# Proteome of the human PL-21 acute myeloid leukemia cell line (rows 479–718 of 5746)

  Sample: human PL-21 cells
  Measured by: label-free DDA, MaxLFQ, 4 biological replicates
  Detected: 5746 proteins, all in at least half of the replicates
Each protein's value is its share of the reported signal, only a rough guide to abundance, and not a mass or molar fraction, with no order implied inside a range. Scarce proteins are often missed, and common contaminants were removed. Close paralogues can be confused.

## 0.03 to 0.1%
ABCF1 (ATP-binding cassette sub-family F member 1); ACAT1 (Acetyl-CoA acetyltransferase, mitochondrial); ACAT2 (Acetyl-CoA acetyltransferase, cytosolic); ACIN1 (Apoptotic chromatin condensation inducer 1); ADK (Adenosine kinase); AIFM1 (Apoptosis-inducing factor 1, mitochondrial); ANP32E (Acidic leucine-rich nuclear phosphoprotein 32 family member E); APRT (Adenine phosphoribosyltransferase); ARHGAP45 (Rho GTPase-activating protein 45); ARPC5 (Actin-related protein 2/3 complex subunit 5); ATAD3A (ATPase family AAA domain-containing protein 3A); ATP2A2 (Sarcoplasmic/endoplasmic reticulum calcium ATPase 2); B2M (Beta-2-microglobulin); BCAP31 (B-cell receptor-associated protein 31); BCLAF1 (Bcl-2-associated transcription factor 1); CAPRIN1 (Caprin-1); CAPZA2 (F-actin-capping protein subunit alpha-2); CDC37 (Hsp90 co-chaperone Cdc37); CHCHD3 (MICOS complex subunit MIC19); CKAP5 (Cytoskeleton-associated protein 5); CLTA (Clathrin light chain A).
CORO7 (Coronin-7); COTL1 (Coactosin-like protein); CTPS1 (CTP synthase 1); CUL4A (Cullin-4A); CYRIB (CYFIP-related Rac1 interactor B); DDT/DDTL (D-dopachrome decarboxylase); DEK (Protein DEK); DLD (Dihydrolipoyl dehydrogenase, mitochondrial); DNAJC8 (DnaJ homolog subfamily C member 8); DOCK2 (Dedicator of cytokinesis protein 2); DPP3 (Dipeptidyl peptidase 3); ECH1 (Delta(3,5)-Delta(2,4)-dienoyl-CoA isomerase, mitochondrial); EIF2S2 (Eukaryotic translation initiation factor 2 subunit 2); EIF3D (Eukaryotic translation initiation factor 3 subunit D); EIF3E (Eukaryotic translation initiation factor 3 subunit E); EIF3G (Eukaryotic translation initiation factor 3 subunit G); EIF3J (Eukaryotic translation initiation factor 3 subunit J); EIF4A3 (Eukaryotic initiation factor 4A-III); EIF6 (Eukaryotic translation initiation factor 6); ELAVL1 (ELAV-like protein 1); ELMO1 (Engulfment and cell motility protein 1).
ERH (Enhancer of rudimentary homolog); EZR (Ezrin); FBL (rRNA 2'-O-methyltransferase fibrillarin); FEN1 (Flap endonuclease 1); FUS (RNA-binding protein FUS); GLO1 (Lactoylglutathione lyase); GLOD4 (Glyoxalase domain-containing protein 4); GLUD1 (Glutamate dehydrogenase 1, mitochondrial); GNB1 (Guanine nucleotide-binding protein G(I)/G(S)/G(T) subunit beta-1); GRB2 (Growth factor receptor-bound protein 2); GSTO1 (Glutathione S-transferase omega-1); H3C1 (Histone H3.1); HADH (Hydroxyacyl-coenzyme A dehydrogenase, mitochondrial); HCFC1 (Host cell factor 1); HDLBP (Vigilin); HINT1 (Adenosine 5'-monophosphoramidase HINT1); HMGN3 (High mobility group nucleosome-binding domain-containing protein 3); HNRNPDL (Heterogeneous nuclear ribonucleoprotein D-like); HNRNPUL1 (Heterogeneous nuclear ribonucleoprotein U-like protein 1); HPRT1 (Hypoxanthine-guanine phosphoribosyltransferase); IARS1 (Isoleucine--tRNA ligase, cytoplasmic).
IDH3A (Isocitrate dehydrogenase [NAD] subunit alpha, mitochondrial); IGF2R (Cation-independent mannose-6-phosphate receptor); IPO4 (Importin-4); IPO7 (Importin-7); IRF2BP2 (Interferon regulatory factor 2-binding protein 2); ITGAL (Integrin alpha-L); KTN1 (Kinectin); LAMP2 (Lysosome-associated membrane glycoprotein 2); LASP1 (LIM and SH3 domain protein 1); LBR (Delta(14)-sterol reductase LBR); LMNB2 (Lamin-B2); LRRFIP1 (Leucine-rich repeat flightless-interacting protein 1); LTA4H (Leukotriene A-4 hydrolase); MAPRE1 (Microtubule-associated protein RP/EB family member 1); MAT2A (S-adenosylmethionine synthase isoform type-2); MDC1 (Mediator of DNA damage checkpoint protein 1); MSH6 (DNA mismatch repair protein Msh6); MTA2 (Metastasis-associated protein MTA2); MTPN (Myotrophin); MYCBP2 (E3 ubiquitin-protein ligase MYCBP2); MYL12A (Myosin regulatory light chain 12A).
NACA (Nascent polypeptide-associated complex subunit alpha, muscle-specific form); NAMPT (Nicotinamide phosphoribosyltransferase); NAPA (Alpha-soluble NSF attachment protein); NARS1 (Asparagine--tRNA ligase, cytoplasmic); NHERF1 (Na(+)/H(+) exchange regulatory cofactor NHE-RF1); NOLC1 (Nucleolar and coiled-body phosphoprotein 1); NOP2 (28S rRNA (cytosine(4447)-C(5))-methyltransferase); NOP56 (Nucleolar protein 56); NSFL1C (NSFL1 cofactor p47); NSUN2 (RNA cytosine C(5)-methyltransferase NSUN2); NUP50 (Nuclear pore complex protein Nup50); NUP93 (Nuclear pore complex protein Nup93); OXCT1 (Succinyl-CoA:3-ketoacid coenzyme A transferase 1, mitochondrial); PDS5A (Sister chromatid cohesion protein PDS5 homolog A); PLEK (Pleckstrin); PLIN3 (Perilipin-3); PNP (Purine nucleoside phosphorylase); PPA2 (Inorganic pyrophosphatase 2, mitochondrial); PPM1G (Protein phosphatase 1G); PRDX4 (Peroxiredoxin-4); PREP (Prolyl endopeptidase).
PRPF19 (Pre-mRNA-processing factor 19); PSAP (Prosaposin); PSMA3 (Proteasome subunit alpha type-3); PSMA6 (Proteasome subunit alpha type-6); PSMB1 (Proteasome subunit beta type-1); PSMC1 (26S proteasome regulatory subunit 4); PSMC4 (26S proteasome regulatory subunit 6B); PSMD13 (26S proteasome non-ATPase regulatory subunit 13); PSMD3 (26S proteasome non-ATPase regulatory subunit 3); PSMD6 (26S proteasome non-ATPase regulatory subunit 6); PSMD7 (26S proteasome non-ATPase regulatory subunit 7); PSME2 (Proteasome activator complex subunit 2); RAB11A (Ras-related protein Rab-11A); RBM14 (RNA-binding protein 14); RBM8A (RNA-binding protein 8A); RPL14 (Large ribosomal subunit protein eL14); RPL19 (Large ribosomal subunit protein eL19); RPL27 (Large ribosomal subunit protein eL27); RPL29 (Large ribosomal subunit protein eL29); RPL30 (Large ribosomal subunit protein eL30); RPL32 (Large ribosomal subunit protein eL32).
RPL34 (Large ribosomal subunit protein eL34); RPL9 (Large ribosomal subunit protein uL6); RPS21 (Small ribosomal subunit protein eS21); RRBP1 (Ribosome-binding protein 1); RSL1D1 (Ribosomal L1 domain-containing protein 1); SAE1 (SUMO-activating enzyme subunit 1); SCP2 (Sterol carrier protein 2); SEC23B (Protein transport protein Sec23B); SEC31A (Protein transport protein Sec31A); SF3A3 (Splicing factor 3A subunit 3); SLIRP (SRA stem-loop-interacting RNA-binding protein, mitochondrial); SMARCC2 (SWI/SNF complex subunit SMARCC2); SMCHD1 (Structural maintenance of chromosomes flexible hinge domain-containing protein 1); SNRNP70 (U1 small nuclear ribonucleoprotein 70 kDa); SQOR (Sulfide:quinone oxidoreductase, mitochondrial); SRP14 (Signal recognition particle 14 kDa protein); SRP68 (Signal recognition particle subunit SRP68); SRP9 (Signal recognition particle 9 kDa protein); SRRT (Serrate RNA effector molecule homolog); SRSF2 (Serine/arginine-rich splicing factor 2); SRSF6 (Serine/arginine-rich splicing factor 6).
SUMO2 (Small ubiquitin-related modifier 2); SWAP70 (Switch-associated protein 70); TBCA (Tubulin-specific chaperone A); TMPO (Lamina-associated polypeptide 2, isoform alpha); TNPO1 (Transportin-1); TPD52L2 (Tumor protein D54); TPM4 (Tropomyosin alpha-4 chain); TRA2B (Transformer-2 protein homolog beta); TWF2 (Twinfilin-2); UBA2 (SUMO-activating enzyme subunit 2); UBE2L3 (Ubiquitin-conjugating enzyme E2 L3); UBE2V1 (Ubiquitin-conjugating enzyme E2 variant 1); UPF1 (Regulator of nonsense transcripts 1); UQCRC1 (Cytochrome b-c1 complex subunit 1, mitochondrial); UQCRC2 (Cytochrome b-c1 complex subunit 2, mitochondrial); USP14 (Ubiquitin carboxyl-terminal hydrolase 14); USP7 (Ubiquitin carboxyl-terminal hydrolase 7); VAT1 (Synaptic vesicle membrane protein VAT-1 homolog); VDAC3 (Non-selective voltage-gated ion channel VDAC3).

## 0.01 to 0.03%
ALDH9A1 (4-trimethylaminobutyraldehyde dehydrogenase); ANP32B (Acidic leucine-rich nuclear phosphoprotein 32 family member B); ANXA5 (Annexin A5); APEH (Acylamino-acid-releasing enzyme); ARL8B (ADP-ribosylation factor-like protein 8B); ARPC3 (Actin-related protein 2/3 complex subunit 3); ATXN10 (Ataxin-10); ATXN2L (Ataxin-2-like protein); BOLA2 (BolA-like protein 2); BTF3 (Transcription factor BTF3); COMT (Catechol O-methyltransferase); DBI (Acyl-CoA-binding protein).
DBNL (Drebrin-like protein); DDX46 (Probable ATP-dependent RNA helicase DDX46); DNM2 (Dynamin-2); EIF4E (Eukaryotic translation initiation factor 4E); ESYT2 (Extended synaptotagmin-2); FDFT1 (Squalene synthase); FERMT3 (Fermitin family homolog 3); FKBP1A (Peptidyl-prolyl cis-trans isomerase FKBP1A); FMNL1 (Formin-like protein 1); GBE1 (1,4-alpha-glucan-branching enzyme); GLRX3 (Glutaredoxin-3); GRPEL1 (GrpE protein homolog 1, mitochondrial).
IQGAP2 (Ras GTPase-activating-like protein IQGAP2); LARP1 (La-related protein 1); MAN2B1 (Lysosomal alpha-mannosidase); METAP1 (Methionine aminopeptidase 1); NAT10 (RNA cytidine acetyltransferase); NOMO2/NOMO3 (BOS complex subunit NOMO2); NOP58 (Nucleolar protein 58); NUDT21 (Cleavage and polyadenylation specificity factor subunit 5); NUTF2 (Nuclear transport factor 2); PABPC4 (Polyadenylate-binding protein 4); PCMT1 (Protein-L-isoaspartate(D-aspartate) O-methyltransferase); PFKL (ATP-dependent 6-phosphofructokinase, liver type).
PLEC (Plectin); PNN (Pinin); PRMT1 (Protein arginine N-methyltransferase 1); PSMA2 (Proteasome subunit alpha type-2); PSMB2 (Proteasome subunit beta type-2); PSMB8 (Proteasome subunit beta type-8); PSMC2 (26S proteasome regulatory subunit 7); PYCARD (Apoptosis-associated speck-like protein containing a CARD); RAD23B (UV excision repair protein RAD23 homolog B); RBM3 (RNA-binding protein 3); RCSD1 (CapZ-interacting protein); RPA1 (Replication protein A 70 kDa DNA-binding subunit).
RPL21 (Large ribosomal subunit protein eL21); RPL22 (Large ribosomal subunit protein eL22); RPL27A (Large ribosomal subunit protein uL15); RPL35A (Large ribosomal subunit protein eL33); RPS15 (Small ribosomal subunit protein uS19); RPS6KA1 (Ribosomal protein S6 kinase alpha-1); S100A6 (Protein S100-A6); SH3BGRL (Adapter SH3BGRL); SKP1 (S-phase kinase-associated protein 1); SLC25A3 (Solute carrier family 25 member 3); SMARCC1 (SWI/SNF complex subunit SMARCC1); SRP72 (Signal recognition particle subunit SRP72).
SSR4 (Translocon-associated protein subunit delta); SSRP1 (FACT complex subunit SSRP1); STT3A (Dolichyl-diphosphooligosaccharide--protein glycosyltransferase subunit STT3A); TBRG4 (FAST kinase domain-containing protein 4); TCOF1 (Treacle protein); TXNRD1 (Thioredoxin reductase 1, cytoplasmic); U2AF1 (Splicing factor U2AF 35 kDa subunit); UBAP2L (Ubiquitin-associated protein 2-like); UBE2I (SUMO-conjugating enzyme UBC9); UBR4 (E3 ubiquitin-protein ligase UBR4); USO1 (General vesicular transport factor p115); VBP1 (Prefoldin subunit 3).
XPNPEP1 (Xaa-Pro aminopeptidase 1); YWHAH (14-3-3 protein eta).